Inclusion-body fraction of Escherichia coli MG1655 ibpA-yfp carrying an empty vector (1 to 381 of 1145)

Cells were grown in LB broth to an OD600 of 1.0 without any stress. They were lysed after lysozyme and EDTA treatment. The insoluble material was collected by centrifugation and banded on a sucrose step gradient to enrich protein aggregates (inclusion bodies). The strain carries an IbpA–YFP fusion that labels aggregates and the empty plasmid pRK767.

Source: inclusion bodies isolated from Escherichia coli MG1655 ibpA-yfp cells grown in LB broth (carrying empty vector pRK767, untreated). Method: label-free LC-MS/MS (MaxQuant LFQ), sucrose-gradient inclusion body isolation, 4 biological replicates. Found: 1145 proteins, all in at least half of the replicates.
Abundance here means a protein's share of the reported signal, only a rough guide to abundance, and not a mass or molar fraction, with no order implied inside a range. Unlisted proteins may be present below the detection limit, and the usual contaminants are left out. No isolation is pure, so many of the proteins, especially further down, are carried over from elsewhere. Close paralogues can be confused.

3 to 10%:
groEL; usual location: cytoplasm
ompA; usual location: cell outer membrane
tnaA; usual location: cytoplasm
tufB/tufA; usual location: cytoplasm and cell inner membrane

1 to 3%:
aceE
aceF
adhE
atpA; usual location: cell inner membrane
atpD; usual location: cell inner membrane
cydA; usual location: cell inner membrane
dnaK; usual location: cytoplasm and cell inner membrane
gapA; usual location: cytoplasm
lpdA; usual location: cytoplasm and cell inner membrane
ompC; usual location: cell outer membrane
ompF; usual location: cell outer membrane

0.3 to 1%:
acnB
acrA; usual location: cell inner membrane
atpF; usual location: cell inner membrane
atpG; usual location: cell inner membrane
clpB; usual location: cytoplasm
dhaK
eno; usual location: cytoplasm and cytoskeleton
flu; usual location: periplasm and secreted
frdA; usual location: cell inner membrane
ftsH; usual location: cell inner membrane
fusA; usual location: cytoplasm
gatZ
hflC; usual location: cell inner membrane
hupA; usual location: cytoplasm and nucleoid
ibpA; usual location: cytoplasm
katG
lamB; usual location: cell outer membrane
lpp; usual location: cell outer membrane and secreted
mdh
narG; usual location: cell membrane
nuoC; usual location: cytoplasm and cell inner membrane
ompW; usual location: cell outer membrane
pal; usual location: cell outer membrane
pflB; usual location: cytoplasm
putA
rbsB; usual location: periplasm
rplA
rplB
rplE
rplF
rplI
rpoA
rpoB
rpoC
rpsA; usual location: cytoplasm
rpsC
rpsD
rpsE
rpsJ
sdhA; usual location: cell inner membrane
secD; usual location: cell inner membrane
slyB; usual location: cell outer membrane
sucA
sucB
tar; usual location: cell inner membrane
tolC; usual location: cell outer membrane
treB; usual location: cell inner membrane
yajC; usual location: cell inner membrane

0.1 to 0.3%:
ackA; usual location: cytoplasm
acrB; usual location: cell inner membrane
ahpC; usual location: cytoplasm
alaS; usual location: cytoplasm
aldA
ansB; usual location: periplasm
aspA
atpH; usual location: cell inner membrane
bamA; usual location: cell outer membrane
borD; usual location: cell membrane
btuB; usual location: cell outer membrane
cheA; usual location: cytoplasm
clpA
cydB; usual location: cell inner membrane
cyoA; usual location: cell inner membrane
cyoB; usual location: cell inner membrane
dctA; usual location: cell inner membrane
dcuA; usual location: cell inner membrane
dmsA; usual location: cell membrane
dnaJ; usual location: cytoplasm
dps; usual location: cytoplasm and nucleoid
fabB; usual location: cytoplasm
fabI
fbaA
fdoG; usual location: periplasm
frdB; usual location: cell inner membrane
ftnA; usual location: cytoplasm
fumA
gatY
gcvP
glpK
gltA
glyA; usual location: cytoplasm
glyS; usual location: cytoplasm
gnd
gpmA
grcA
groES; usual location: cytoplasm
gsiA; usual location: cell inner membrane
gyrA; usual location: cytoplasm
hflK; usual location: cell inner membrane
hslU; usual location: cytoplasm
htpG; usual location: cytoplasm and cell inner membrane
hupB
hybC; usual location: cell membrane
icd
infB; usual location: cytoplasm
kbp; usual location: cytoplasm
lon; usual location: cytoplasm
lptD; usual location: cell outer membrane
lysS; usual location: cytoplasm
lysU; usual location: cytoplasm
maeB
malK; usual location: cell inner membrane
malP
manX; usual location: cytoplasm and cell inner membrane
mreB; usual location: cytoplasm
narH; usual location: cell membrane
nuoB; usual location: cell inner membrane
nuoG; usual location: cytoplasm and cell inner membrane
ompT; usual location: cell outer membrane
ompX; usual location: cell outer membrane
oppA; usual location: periplasm
pepN; usual location: cell inner membrane
pgk; usual location: cytoplasm
pnp; usual location: cytoplasm
pntA; usual location: cell inner membrane
prs; usual location: cytoplasm
pta; usual location: cytoplasm
ptsG; usual location: cell inner membrane
ptsI; usual location: cytoplasm
purA; usual location: cytoplasm
pykA
pykF
pyrG; usual location: cytoplasm
rbsA; usual location: cell inner membrane
rho
rne; usual location: cytoplasm and cell inner membrane
rplC
rplD
rplJ
rplK
rplM
rplN
rplO
rplQ
rplS
rpsB
rpsG
rpsI
rpsK
rpsL
sdaC; usual location: cell inner membrane
sdhB; usual location: cell inner membrane
sthA; usual location: cytoplasm
sucC
sucD
talB; usual location: cytoplasm
tig; usual location: cytoplasm
tktA
tpx; usual location: periplasm and cytoplasm
treC; usual location: cytoplasm
tsf; usual location: cytoplasm
typA
wrbA
wzzB; usual location: cell inner membrane
ybjP; usual location: cell membrane
yfhH
yibN
zapG; usual location: cell inner membrane

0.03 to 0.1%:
accA; usual location: cytoplasm
accC
accD; usual location: cytoplasm
aceA
acpP; usual location: cytoplasm
adk; usual location: cytoplasm
agp; usual location: periplasm
ahpF
asnS; usual location: cytoplasm
aspC; usual location: cytoplasm
aspS; usual location: cytoplasm
atpB; usual location: cell inner membrane
atpC; usual location: cell inner membrane
bamC; usual location: cell outer membrane
bamD; usual location: cell outer membrane
btsT; usual location: cell inner membrane
clpX
crp
crr; usual location: cytoplasm
cspE; usual location: cytoplasm
csrA; usual location: cytoplasm
cstA; usual location: cell inner membrane
cysK
dacA; usual location: cell inner membrane
dacC; usual location: cell inner membrane
dadA; usual location: cell inner membrane
damX; usual location: cell inner membrane
dapD; usual location: cytoplasm
degP; usual location: cell inner membrane
deoB; usual location: cytoplasm
deoD
dhaL; usual location: cytoplasm
dhaM
dmsB
ettA; usual location: cytoplasm
exuT; usual location: cell inner membrane
fabA; usual location: cytoplasm
fabG
fabZ; usual location: cytoplasm
fadE
fbaB; usual location: cytoplasm
fbp; usual location: cytoplasm
fecA; usual location: cell outer membrane
fhuA; usual location: cell outer membrane
fliF; usual location: cell inner membrane and bacterial flagellum basal body
fliM; usual location: cell inner membrane and bacterial flagellum basal body
focA; usual location: cell inner membrane
fruA; usual location: cell inner membrane
ftsZ; usual location: cytoplasm
gcvT
glcB; usual location: cytoplasm
glgA
glmS; usual location: cytoplasm
glnA; usual location: cytoplasm
glnS; usual location: cytoplasm
glpD; usual location: cytoplasm
glpT; usual location: cell inner membrane
gltB
gltX; usual location: cytoplasm
glyQ; usual location: cytoplasm
guaA
guaB
gyrB; usual location: cytoplasm
hemL; usual location: cytoplasm
hemX; usual location: cell inner membrane
hemY; usual location: cell inner membrane
hisS; usual location: cytoplasm
hldD
hldE
hns; usual location: cytoplasm and nucleoid
hsdR
hybA; usual location: periplasm
hybO; usual location: cell membrane and periplasm
ihfB; usual location: cytoplasm
ileS; usual location: cytoplasm
infC; usual location: cytoplasm
iscS; usual location: cytoplasm
ispG
ivy; usual location: periplasm
kbl
kdsA; usual location: cytoplasm
lacI
lepA; usual location: cell inner membrane
leuS; usual location: cytoplasm
lldD; usual location: cell inner membrane
lrp
malE; usual location: periplasm
manZ; usual location: cell inner membrane
mdoG; usual location: periplasm
menB
metG; usual location: cytoplasm
metQ; usual location: cell membrane
mfd; usual location: cytoplasm
mglA; usual location: cell inner membrane
mglB; usual location: periplasm
mgtA; usual location: cell inner membrane
minD; usual location: cell inner membrane
mlaA; usual location: cell outer membrane
mlaD; usual location: cell inner membrane
mtlA; usual location: cell inner membrane
mukB; usual location: cytoplasm and nucleoid
mutS
nagE; usual location: cell inner membrane
nrdA
nrdD
nuoA; usual location: cell inner membrane
nuoF
nuoI; usual location: cell inner membrane
nuoL; usual location: cell inner membrane
nusA; usual location: cytoplasm
ompR; usual location: cytoplasm
oppD; usual location: cell inner membrane
oppF; usual location: cell inner membrane
osmE; usual location: cell inner membrane
parC; usual location: cell membrane
pepA
pepB; usual location: cytoplasm
pepD
pepT; usual location: cytoplasm
pfkA; usual location: cytoplasm
pgi; usual location: cytoplasm
pgm; usual location: cytoplasm
pheS; usual location: cytoplasm
pheT; usual location: cytoplasm
pitA; usual location: cell inner membrane
plsB; usual location: cell inner membrane
pntB; usual location: cell inner membrane
polA
ppa; usual location: cytoplasm
ppc
ppiD; usual location: cell inner membrane
ppk; usual location: cell membrane
ppsA
prlC
proS; usual location: cytoplasm
rapA
rbsC; usual location: cell inner membrane
rbsD; usual location: cytoplasm
rcsF; usual location: cell outer membrane
rdgC; usual location: cytoplasm and nucleoid
recA; usual location: cytoplasm
ribE
rnr; usual location: cytoplasm
rodZ; usual location: cell inner membrane
rplL
rplP
rplR
rplU
rplV
rplX
rplY
rpmB
rpoD; usual location: cytoplasm
rpsF
rpsH
rpsM
rpsO
rpsQ
rpsR
sdhD; usual location: cell inner membrane
secA; usual location: cell inner membrane and cytoplasm
secF; usual location: cell inner membrane
secY; usual location: cell inner membrane
selD
seqA; usual location: cytoplasm
serS; usual location: cytoplasm
skp; usual location: periplasm
sodB
speA; usual location: periplasm
srlE; usual location: cell inner membrane
ssb
tdcE; usual location: cytoplasm
thrS; usual location: cytoplasm
tolB; usual location: periplasm
topA
tpiA; usual location: cytoplasm
trg; usual location: cell inner membrane
tsr; usual location: cell inner membrane
tsx; usual location: cell outer membrane
tyrS; usual location: cytoplasm
udp; usual location: cytoplasm
upp
uspA; usual location: cytoplasm
uspF
uspG
uvrA; usual location: cytoplasm
uxaC
valS; usual location: cytoplasm
wzzE; usual location: cell inner membrane
yadG
yajQ
ybeZ; usual location: cytoplasm
ycgR; usual location: bacterial flagellum basal body
ychF
ydcI
ydgA; usual location: cell inner membrane
ydiJ
yeaG; usual location: cytoplasm
yedE; usual location: cell inner membrane
yfhM; usual location: cell inner membrane
ygiM; usual location: membrane
yiaD; usual location: cell inner membrane and cell outer membrane
yiaF
yidC; usual location: cell inner membrane
ynfF; usual location: cell membrane
yqjD; usual location: cell inner membrane
zntA; usual location: cell inner membrane
zwf

This is a crude insoluble fraction rather than pure aggregates. Outer membrane proteins such as OmpA, OmpF, OmpC, TolC, Lpp and Pal rank high alongside respiratory chain and ATP synthase subunits, so membrane fragments co-sediment with the aggregates. The aggregate marker IbpA is present among the abundant proteins, as are chaperones such as GroEL, DnaK and ClpB.